**Small molecules identified in cooked egg yolk from eggs Benedict by LC-MS/MS**

Cooked chicken (Gallus gallus) egg yolk taken from a serving of eggs Benedict was analysed by reversed-phase liquid chromatography with tandem mass spectrometry in positive ion mode. Compounds were named by matching fragment spectra to spectral libraries. The yolk may carry traces of the accompanying hollandaise sauce.

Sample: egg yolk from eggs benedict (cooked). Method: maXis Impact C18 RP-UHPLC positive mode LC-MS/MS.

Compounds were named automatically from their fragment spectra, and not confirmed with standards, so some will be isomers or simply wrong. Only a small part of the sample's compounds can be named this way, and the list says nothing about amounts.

Glycerophosphocholine
Phenylalanine
Riboflavin
Tryptophan
Tyrosine

Glycerophosphocholine, a water-soluble choline metabolite related to the phosphatidylcholine that is abundant in yolk, was identified together with riboflavin and aromatic amino acids.